## At5g49530 – SIN-like family protein, Arabidopsis thaliana

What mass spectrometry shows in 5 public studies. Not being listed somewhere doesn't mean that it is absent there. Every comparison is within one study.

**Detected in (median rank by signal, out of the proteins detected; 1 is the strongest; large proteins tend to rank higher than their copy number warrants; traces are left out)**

mature pollen	#990 of 3700 (1 study)
root	#2000 of 6200 (2 studies, 840 to 3300)

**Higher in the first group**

whole seedlings of Arabidopsis thaliana Col-0 grown 3 days in the dark | 72 h white light vs 0 h (etiolated) | 1.8x (n=3)

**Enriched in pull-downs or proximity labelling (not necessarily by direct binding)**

GFP-trap pull-downs from nuclei of Arabidopsis thaliana shoot tissue | CHR4 pull-down vs YFP alone | 2.8x (n=3)